## Caenorhabditis elegans gln-5 – glutamine synthetase [Q9XVU2]

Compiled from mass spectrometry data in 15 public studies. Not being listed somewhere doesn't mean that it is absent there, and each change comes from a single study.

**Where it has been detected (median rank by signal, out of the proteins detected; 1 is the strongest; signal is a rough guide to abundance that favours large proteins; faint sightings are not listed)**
embryo; #590 of 1900 (1 study)
whole body; #1700 of 3500 (4 studies, 580 to 2700)
whole organism; #2100 of 4800 (4 studies, 1100 to 3000)
whole animal; #2100 of 4700 (4 studies, 1300 to 2700)
young adult; #3200 of 5400 (1 study)

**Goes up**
200 µg/mL silica nanoparticles vs water mock control, in whole 4-day-old adult Caenorhabditis elegans EG1285 unc-47p::GFP GABAergic reporter worms: 2x (n=6)
cisplatin (300 ug/ml, 6 h) vs untreated, in 1-day-old adult Caenorhabditis elegans wild-type worms: 2.5x (n=4)
cisplatin (300 ug/ml, 6 h) vs untreated, in sek-1 mutants, in 1-day-old adult Caenorhabditis elegans sek-1 mutant worms: 2.5x (n=4)

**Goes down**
metformin (100 mM) vs untreated, in wild-type worms, in whole wild-type Caenorhabditis elegans worms grown on E. coli: 1.9x (n=3)